**ymxG – Uncharacterized zinc protease YmxG in Bacillus subtilis**

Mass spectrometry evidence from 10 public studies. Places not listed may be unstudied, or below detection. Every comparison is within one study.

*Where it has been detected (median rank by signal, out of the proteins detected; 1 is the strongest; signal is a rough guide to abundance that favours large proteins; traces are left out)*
  spores and germinating cells — #140 of 1500 (1 study)
  spores — #160 of 1300 (1 study)
  cultured cells — #530 of 1700 (7 studies, 180 to 880)
  pellicle biofilm — #800 of 2500 (1 study)

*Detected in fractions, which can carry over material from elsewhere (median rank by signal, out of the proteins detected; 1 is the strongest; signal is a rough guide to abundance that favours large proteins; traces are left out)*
  cultured cells, soluble fraction — #350 of 1700 (1 study)

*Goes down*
  3% ethanol (60 min) vs untreated, in stressosome deletion strain, in Bacillus subtilis PY79 cells with clean deletion of rsbRA-rsbS and all other stressosome components: 1.6x (n=3)
  3% ethanol (60 min) vs untreated, in rsbRA/rsbS stop-codon strain, in Bacillus subtilis PY79 cells with stop codons in rsbRA and rsbS and deletion of other stressosome components: 1.7x (n=3)
  transition phase vs late exponential phase, wild type, in Bacillus subtilis 168 cells grown in LB: 1.5x (n=4)
  ymcA deletion vs (p)ppGpp0 parent, late exponential phase, in Bacillus subtilis 168 cells grown in LB: 1.6x (n=4)